Title: STIP1 (Stress-induced-phosphoprotein 1) in Equus caballus

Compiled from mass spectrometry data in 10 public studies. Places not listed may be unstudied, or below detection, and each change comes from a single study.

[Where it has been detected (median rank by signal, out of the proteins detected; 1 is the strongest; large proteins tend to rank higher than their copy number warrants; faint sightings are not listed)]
  myofibroblasts  rank 83 of 3200 (1 study)
  yolk sac fluid  rank 100 of 660 (1 study)
  right ventricle  rank 290 of 4600 (1 study)
  left atrium  rank 250 of 3100 (3 studies, 250 to 490)
  right atrium  rank 370 of 3900 (2 studies, 250 to 480)
  endometrium  rank 280 of 2000 (1 study)
  uterine fluid  rank 130 of 360 (1 study)
  left ventricle  rank 420 of 3600 (2 studies, 290 to 550)
  dental pulp  rank 210 of 880 (1 study)
  synovial fluid  rank 200 of 670 (1 study)
  articular cartilage  rank 800 of 3000 (1 study)
  common digital extensor tendon  rank 1100 of 3800 (1 study)
  superficial digital flexor tendon  rank 1200 of 4600 (1 study)
  deep digital flexor tendon  rank 1200 of 3900 (1 study)